# Novel acetylcholine receptor chaperone (TMEM35A) in Homo sapiens [Q53FP2]

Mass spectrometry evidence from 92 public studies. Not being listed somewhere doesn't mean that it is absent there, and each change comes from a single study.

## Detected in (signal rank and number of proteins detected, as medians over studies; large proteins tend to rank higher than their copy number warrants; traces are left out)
* neurons | rank 270 of 5800 (1 study)
* iPSC-derived midbrain dopaminergic neurons | rank 440 of 6800 (2 studies, 260 to 630)
* double-positive cells | rank 490 of 5800 (1 study)
* dentate gyrus | rank 500 of 4900 (1 study)
* temporal artery | rank 690 of 4200 (1 study)
* telencephalic organoids | rank 830 of 5900 (1 study)
* iPSC-derived neurons | rank 930 of 6800 (4 studies, 450 to 2900)
* hippocampal graft (Homo sapiens with Mus musculus) | rank 1100 of 7600 (1 study)
* cerebellum | rank 950 of 3700 (4 studies, 910 to 2100)
* iPSC-derived dopaminergic neurons | rank 1600 of 8800 (1 study)
* brain organoids (Homo sapiens with Oropouche virus) | rank 1400 of 5200 (1 study)
* occipital artery | rank 1400 of 4200 (1 study)
* lung endothelial cells | rank 1900 of 8500 (1 study)
* pheochromocytoma cells | rank 1300 of 3600 (1 study)
* temporal cortex | rank 1500 of 4800 (2 studies, 1400 to 1600)
* iPSC-derived cortical neurons | rank 1600 of 5500 (2 studies, 1100 to 2200)
* cortical organoids | rank 1600 of 4900 (2 studies, 770 to 2400)
* induced neurons | rank 1800 of 6400 (5 studies, 1100 to 2700)
* cerebral organoids | rank 1800 of 6100 (4 studies, 1800 to 3300)
* brainstem | rank 1700 of 4000 (1 study)
* CA1 region of hippocampus | rank 1900 of 5300 (1 study)
* white matter | rank 2200 of 6900 (1 study)
* pluripotent stem cell-derived neurons | rank 1800 of 4100 (1 study)
* aortic endothelial cells | rank 2700 of 8600 (1 study)
* brain | rank 2200 of 5500 (2 studies, 660 to 3800)
* hippocampus | rank 2100 of 4700 (2 studies, 2000 to 2200)
* neural stem cells | rank 2800 of 8400 (2 studies, 2500 to 3000)
* kidney endothelial cells | rank 2900 of 8500 (1 study)
* frontal lobe | rank 1700 of 3000 (1 study)
* iPSC-derived neural cells | rank 3000 of 8300 (1 study)
* olfactory bulb | rank 1900 of 3300 (1 study)
* prefrontal cortex | rank 3100 of 8500 (1 study)
* entorhinal cortex | rank 2400 of 4800 (1 study)
* iPSC-derived neuronal cells | rank 3100 of 7600 (1 study)
* blood outgrowth endothelial cells | rank 3200 of 8300 (1 study)
* mesenchymal stem cells | rank 2800 of 6300 (1 study)
* midbrain organoids | rank 2800 of 6300 (1 study)
* premotor cortex | rank 2200 of 3700 (1 study)
* DKFZ-BT40 cells | rank 2900 of 5600 (1 study)
* cultured adipocytes | rank 3000 of 6000 (1 study)
* perirhinal cortex | rank 2800 of 4900 (1 study)
* fibroblasts (Homo sapiens with Human betaherpesvirus 5) | rank 3300 of 6900 (1 study)
* MAST109 cells | rank 3800 of 8700 (1 study)
* dermal fibroblasts | rank 3500 of 7500 (2 studies, 3000 to 4000)
* LGG275 astrocytoma cells | rank 3000 of 5300 (1 study)
* KCNR cells | rank 3800 of 8700 (1 study)
* occipital cortex | rank 2600 of 3800 (1 study)
* brain endothelial cells | rank 3900 of 8500 (1 study)
* HUVEC | rank 3900 of 8500 (3 studies, 3200 to 4400)
* neural progenitor cells | rank 3600 of 7300 (3 studies, 1100 to 4700)
* cerebral cortex | rank 3200 of 5600 (3 studies, 1900 to 3800)
* Mast97 cells | rank 4000 of 8700 (1 study)
* cardiac endothelial cells | rank 4000 of 8400 (1 study)
* frontal cortex | rank 3400 of 5500 (2 studies, 2600 to 4100)
* fibroblasts | rank 3900 of 6800 (1 study)
* medulloblastoma | rank 4200 of 7700 (2 studies, 3400 to 5000)
* HFFF-TERT fibroblasts (Homo sapiens with human cytomegalovirus) | rank 4100 of 7300 (1 study)
* liver endothelial cells | rank 4500 of 8400 (1 study)
* SH-SY5Y cells | rank 4800 of 8700 (7 studies, 3300 to 6300)
* medulloblastoma tumor | rank 5000 of 8300 (1 study)
* HAP1 cells | rank 5300 of 9000 (2 studies, 4800 to 5700)
* iPSC-derived cardiomyocytes | rank 5800 of 11000 (1 study)
* IMR-90 cells | rank 5100 of 7500 (1 study)
* endothelial colony forming cells | rank 5400 of 8300 (1 study)
* embryonic stem cells | rank 5500 of 8400 (2 studies, 4900 to 6000)
* induced pluripotent stem cells | rank 5900 of 8700 (4 studies, 4300 to 6600)
* embryoid bodies | rank 6300 of 9500 (1 study)
* LS180 cells | rank 7500 of 11000 (1 study)

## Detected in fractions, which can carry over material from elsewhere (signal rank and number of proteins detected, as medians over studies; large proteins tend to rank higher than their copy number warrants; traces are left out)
* fetal cortex cerebroids, insoluble extracellular matrix fraction | rank 330 of 2500 (1 study)
* neuroblastoma xenograft, plasma membrane | rank 1100 of 4400 (1 study)
* NB-EBC1 cells, plasma membrane | rank 1400 of 5000 (1 study)

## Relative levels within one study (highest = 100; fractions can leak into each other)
* astrocytes 100
* astrocytes membranes 100
* fractions of neural stem cells: nucleus 100, whole 73, cytosol 45

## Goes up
* day 25 vs day 0 of differentiation [human cerebral organoids derived from stem cells]: 1.8× (n=4)
* day 43 vs day 0 of differentiation [human cerebral organoids derived from stem cells]: 2.2× (n=4)
* day 70 vs day 0 of differentiation [human cerebral organoids derived from stem cells]: 4.5× (n=4)
* day 120 vs day 0 of differentiation [human cerebral organoids derived from stem cells]: 4.2× (n=4)
* doxycycline-induced EWSR1-FLI1 knockdown vs untreated [human CHLA-10 Ewing sarcoma cells with doxycycline-inducible EWSR1-FLI1 shRNA]: 1.6× (n=3)
* 14 days of differentiation (PBS) vs undifferentiated [human neural stem cells differentiated in culture for 14 days vs human neural stem cells in culture]: 5.6× (n=3)
* doxycycline-induced EWSR1-ERG knockdown vs untreated [human EW-3 Ewing sarcoma cells with doxycycline-inducible EWSR1-ERG shRNA]: 2.3× (n=3)
* NUP58 hypomorphic mutant clones vs empty vector control, both early passage [human HAP1 cells]: 2.1× (n=3)
* chronic heat stress 39 °C for 4 days vs 37 °C, Hsp90α knockout [human HEK293T cells]: 5.9× (n=3)
* chronic heat stress 39 °C for 4 days vs 37 °C, Hsp90β knockout [human HEK293T cells]: 2× (n=3)
* replicative senescent vs proliferative [NP-40-insoluble fraction of human IMR90 lung fibroblasts]: 2.6× (n=4)
* replicative senescent vs proliferative, both ATP-supplemented [NP-40-insoluble fraction of human IMR90 lung fibroblasts]: 2.5× (n=4)
* replicative senescent vs proliferative [NP-40-soluble fraction of human IMR90 lung fibroblasts]: 1.8× (n=4)
* replicative senescent vs proliferative, both ATP-supplemented [NP-40-soluble fraction of human IMR90 lung fibroblasts]: 1.9× (n=4)
* replicative senescent vs proliferative [total lysate of human IMR90 lung fibroblasts]: 2× (n=4)
* serum starvation (0.01% FBS, 1 day) vs complete medium [proliferative early-passage human IMR90 lung fibroblasts]: 2.1× (n=3)
* hydrogen peroxide (2 h, lysed 24 h later) vs untreated [proliferative early-passage human IMR90 lung fibroblasts]: 1.5× (n=3)
* replicative senescent vs proliferative cells [human IMR90 lung fibroblasts]: 2.1× (n=4)
* replicative senescence vs proliferative cells [human IMR90 lung fibroblasts]: 1.8× (n=4)
* replicative senescence vs proliferative [human IMR90 lung fibroblasts]: 1.6× (n=4)
* replicative senescence vs proliferative, both treated with 8 uM Bortezomib for 4 h [human IMR90 lung fibroblasts]: 1.6× (n=4)
* day 4 vs day 0 of neuronal differentiation [H9 human embryonic stem cells differentiating into induced neurons by NGN2 induction]: 1.4× (n=2)
* day 6 vs day 0 of neuronal differentiation [H9 human embryonic stem cells differentiating into induced neurons by NGN2 induction]: 2.5× (n=2)
* day 8 vs day 0 of neuronal differentiation [H9 human embryonic stem cells differentiating into induced neurons by NGN2 induction]: 4.4× (n=2)
* day 10 vs day 0 of neuronal differentiation [H9 human embryonic stem cells differentiating into induced neurons by NGN2 induction]: 5.6× (n=2)
* day 12 vs day 0 of neuronal differentiation [H9 human embryonic stem cells differentiating into induced neurons by NGN2 induction]: 6.9× (n=2)
* day 21 vs day 15 of differentiation [human iPSC-derived NGN2-induced glial-free excitatory neurons (igNeurons) differentiated from iPSCs]: 2× (n=3)
* day 7 of neuronal induction vs undifferentiated iPSCs [human iPSC-derived cells carrying doxycycline-inducible NGN2, cultured feeder-free]: 7.4× (n=3)
* day 14 of neuronal induction vs undifferentiated iPSCs [human iPSC-derived cells carrying doxycycline-inducible NGN2, cultured feeder-free]: 16× (n=3)
* day 3 of neuronal differentiation vs undifferentiated iPSCs [human KOLF2.1J iPSCs differentiated into neurons in culture]: 2.6× (n=5)
* day 7 of neuronal differentiation vs undifferentiated iPSCs [human KOLF2.1J iPSCs differentiated into neurons in culture]: 14× (n=5)
* day 10 of neuronal differentiation vs undifferentiated iPSCs [human KOLF2.1J iPSCs differentiated into neurons in culture]: 19× (n=5)
* day 14 of neuronal differentiation vs undifferentiated iPSCs [human KOLF2.1J iPSCs differentiated into neurons in culture]: 28× (n=5); this study has 2 more such comparisons
* day 15 of differentiation vs day 0, wild type [human LUHMES cells differentiated towards neurons in culture]: quantified only in WT day 15 (n=3)
* large cell neuroendocrine carcinoma vs adenocarcinoma [early-stage non-small cell lung cancer tumours]: 1.7× (n=10)
* differentiated vs undifferentiated, wild type [human SH-SY5Y neuroblastoma cells]: 2.2× (n=3)
* FT671 vs DMSO, undifferentiated [human SH-SY5Y neuroblastoma cells]: 1.6× (n=3)
* day 60 vs day 40 [intact dorsal forebrain-enriched telencephalic organoids grown from human H9 embryonic stem cells]: 1.4× (n=3)
* day 90 vs day 60 [intact dorsal forebrain-enriched telencephalic organoids grown from human H9 embryonic stem cells]: 1.4× (n=3)
* aging vs control [human WI-38 fibroblast cells]: 2.5×

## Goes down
* doxycycline-induced anti-PRSS35 shRNA vs anti-PRSS35 shRNA without doxycycline (DMSO) [extracellular matrix purified from cultured human dermal fibroblasts with inducible shRNA, treated with sorbitol]: 2.6× (n=3)
* chronic heat stress 39 °C for 1 day vs 37 °C, wild type [human HEK293T cells]: 2.2× (n=3)
* Inflachromene (5 days) vs untreated [proliferative early-passage human IMR90 lung fibroblasts]: 2× (n=3)
* iPSC 201B7 vs parental dermal fibroblasts [human induced pluripotent stem cells 201B7 vs human dermal fibroblasts HDF1388 in culture]: 2.8× (n=3)
* pro-fibrotic conditions (no bFGF, higher seeding density) vs control (bFGF) [decellularized extracellular matrix deposited by iPSC-derived cardiac fibroblasts]: 4.3× (n=3)
* etoposide-resistant WERI-ETOR vs parental WERI-RB1 [human WERI-RB1 retinoblastoma cells]: quantified only in WERI-RB1 (n=5)

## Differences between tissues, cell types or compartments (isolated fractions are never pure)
* density fraction 4 (endo-lysosomal-enriched EVs) vs fraction 1 (plasma membrane-enriched EVs) [extracellular vesicles isolated by density gradient from postmortem brain tissue of individuals with Alzheimer's disease]: 4.5× higher (n=8)
* density fraction 8 vs fraction 1 [extracellular vesicles isolated by density gradient from postmortem brain tissue of individuals with Alzheimer's disease]: 4.1× higher (n=5)
* nuclear vs cytoplasmic fraction, mock-infected [Homo sapiens foreskin fibroblasts]: 2.4× higher (n=3)
* nucleus vs cytosol [human neural stem cells]: 2.2× higher (n=4)
* hSYN1::dTomato+ neurons vs SOX2::EGFP+ progenitors at day 40 [Homo sapiens]: 3.3× higher (n=3)
* hSYN1::dTomato+ neurons vs SOX2::EGFP+ progenitors at day 60 [Homo sapiens]: 2.8× higher (n=3)
* hSYN1::dTomato+ neurons vs SOX2::EGFP+ progenitors at day 90 [Homo sapiens]: 2.3× higher (n=3)
* hSYN1::dTomato+ neurons vs SOX2::EGFP+ progenitors at day 120 [Homo sapiens]: 2.3× higher (n=3)